Title: SSHG_01496 – Uncharacterized protein, Streptomyces albus

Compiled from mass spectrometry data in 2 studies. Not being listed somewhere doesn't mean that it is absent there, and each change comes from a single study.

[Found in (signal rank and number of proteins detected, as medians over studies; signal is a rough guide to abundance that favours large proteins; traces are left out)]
- cultured cells [rank 120 of 2200 (1 study)]

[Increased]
- 1 copy of CYP119 vs control strain without CYP119 [Streptomyces albus cultures grown in test tubes for 1 day]: 11-fold (n=6)
- 3 copies of CYP119 vs control strain without CYP119 [Streptomyces albus cultures grown in test tubes for 1 day]: 22-fold (n=6)